**Lipid species in mitochondria isolated from RAW 264.7 mouse macrophages**

RAW 264.7 mouse macrophage-like cells were treated with vehicle for 24 h and fractionated, and a mitochondria-enriched fraction was isolated for lipid analysis. Mitochondrial membranes carry the electron carrier coenzyme Q and the inner-membrane phospholipid cardiolipin, which is made from phosphatidylglycerol.

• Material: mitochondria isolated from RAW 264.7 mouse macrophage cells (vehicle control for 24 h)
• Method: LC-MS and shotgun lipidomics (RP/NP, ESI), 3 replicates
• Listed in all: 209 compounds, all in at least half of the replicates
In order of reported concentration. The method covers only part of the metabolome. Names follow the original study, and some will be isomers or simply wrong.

• Cholesterol
• Coenzyme Q9
• PC 36:2
• PC 36:1
• PE 36:1
• PE 38:4
• PE 36:2
• PC 38:0
• PG 36:2
• PE 38:3
• PE 34:1
• PC 32:1
• PG 38:2
• PG 38:3
• PC 38:6
• PE 38:5
• PE P-38:4 or PE O-38:5
• PC 34:1
• PG 36:1
• PE 40:6
• PS 36:1
• PC 42:2
• PC 42:1
• PE 36:0
• PE 40:5
• SM 18:1;O2/16:0
• PC 38:2
• PE P-38:2 or PE O-38:3
• PC 40:7
• PE 38:0
• PE 34:2
• PC 34:0
• PC O-36:5 or PC P-36:4
• PS 36:0
• PG 38:4
• PE 36:3
• PC 34:2
• PE O-32:0
• PE 38:2
• PC 38:5
• PC 32:0
• Coenzyme Q10
• PG 36:3
• PC 40:1
• PC 38:4
• PE 40:4
• PE P-36:4 or PE O-36:5
• PC P-36:1 or PC O-36:2
• PG 40:7
• PC 36:3
• PE 34:0
• PE P-36:3 or PE O-36:4
• PE 38:1
• PC 38:1
• PE P-36:1 or PE O-36:2
• PG 40:6
• PE P-36:2 or PE O-36:3
• PC 36:0
• PE O-38:2
• PE 36:4
• PE 32:0
• PG 34:1
• PE 38:6
• SM 18:1;O2/24:1
• PC 32:2
• PC O-38:5
• PG 38:5
• PG 40:5
• PG 40:4
• PS 38:4
• PG 38:1
• PA 32:0
• PG 40:3
• PS 34:1
• PS 36:2
• CL 70:4
• SM 18:1;O2/24:0
• PC 36:4
• PG 34:2
• CL 70:5
• PS 40:6
• CL 68:4
• PC P-36:2 or PC O-36:3
• PA 36:1
• PC 40:2
• PA 34:0
• PE O-38:1
• SM 18:0;O2/16:0
• PC 40:6
• PS 38:3
• PE O-36:1
• PS 40:5
• PA 34:1
• CL 72:5
• PC 28:0
• PA 36:2
• CL 72:4
• PG 40:2
• CL 72:6
• SM 18:1;O2/22:0
• PG 34:0
• PS 38:5
• 6alpha-Hydroxycholestanol
• PS 38:2
• PS 42:4
• Desmosterol
• PI 38:3
• PI 38:4
• PA 40:4
• PS 40:4
• PA 40:3
• PC 34:3
• PS 38:1
• CL 68:5
• PA 38:3
• PG 40:8
• PS 34:2
• PS 40:3
• PI 36:2
• PA 36:0
• PA 30:1
• PA 38:5
• CL 70:6
• PS 36:4
• PS 42:3
• CL 66:4
• PS 40:0
• PG 32:1
• Cer 18:1;O2/16:0
• SM 18:1;O2/18:0
• PA 32:1
• PS 42:2
• PA 38:2
• PS 42:1
• CL 72:7
• SM 18:0;O2/24:1
• PS 34:0
• PS 40:1
• CL 66:3
• PI 36:1
• PS 40:2
• PA 38:4
• PG 32:0
• 7-Ketocholesterol
• HexCer 18:1;O2/16:0
• 7-Dehydrocholesterol
• HexCer 18:1;O2/24:0
• PA 34:2
• PI 38:5
• PI 38:2
• PI 34:1
• PS 42:0
• CL 68:2
• HexCer 18:1;O2/24:1
• HexCer 18:1;O2/22:0
• SM 18:1;O2/20:0
• Cer 18:1;O2/24:1
• PI 36:5
• 24,25-Epoxycholesterol
• 27-Hydroxycholesterol
• Cer 18:1;O2/24:0
• PI 36:4
• SM 18:0;O2/18:0
• CL 66:5
• PI 36:3
• SM 18:0;O2/20:0
• PI 40:5
• Cer 18:1;O2/18:0
• PI 40:4
• PI 36:0
• SM 18:0;O2/26:0
• PI 40:6
• SM 18:0;O2/24:0
• Cer 18:1;O2/22:0
• CL 68:3
• Dolichol-18
• SM 18:1;O2/26:1
• 7alpha-Hydroxycholesterol
• 25-Hydroxycholesterol
• PI 40:3
• Cholestenone
• PI 38:6
• PI 40:7
• SM 18:1;O2/26:0
• Dolichol-19
• Cer 18:1;O2/26:0
• Cer 18:1;O2/20:0
• HexCer 18:1;O2/18:0
• Cer 18:0;O2/16:0
• HexCer 18:1;O2/20:0
• 4beta-Hydroxycholesterol
• Cer 18:1;O2/26:1
• Cer 18:0;O2/24:1
• Cer 18:0;O2/26:0
• Cer 18:0;O2/24:0
• SM 18:0;O2/26:1
• HexCer 18:0;O2/16:0
• Dolichol-20
• Cer 18:0;O2/22:0
• Cer 18:0;O2/18:0
• HexCer 18:1;O2/26:1
• Cer 18:0;O2/20:0
• HexCer 18:1;O2/26:0
• HexCer 18:0;O2/24:1
• Cer 18:0;O2/26:1
• HexCer 18:0;O2/24:0
• HexCer 18:0;O2/22:0
• HexCer 18:0;O2/18:0
• HexCer 18:0;O2/20:0

Coenzyme Q9 is second only to cholesterol, a far larger share than in whole cells, and phosphatidylglycerol species, the precursors of cardiolipin, are prominent. Cardiolipin species rank higher here than in other fractions of these cells but lower than is typical of mitochondria. The considerable cholesterol and sphingomyelin suggest that other membranes contribute to this fraction.